PF3D7_0105600 – Uncharacterized protein, Plasmodium falciparum [Q8I285]

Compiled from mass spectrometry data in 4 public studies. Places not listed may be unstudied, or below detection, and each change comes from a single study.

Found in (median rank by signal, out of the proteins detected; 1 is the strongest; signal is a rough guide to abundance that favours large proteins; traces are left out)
  cultured cells (Plasmodium falciparum with Homo sapiens)  no. 1300 of 2500 (1 study)
  cultured cells  no. 1800 of 3800 (2 studies, 1700 to 1900)
  gametocytes  no. 1900 of 4300 (1 study)
  asexual blood stage (Plasmodium falciparum with Homo sapiens)  no. 3500 of 5900 (1 study)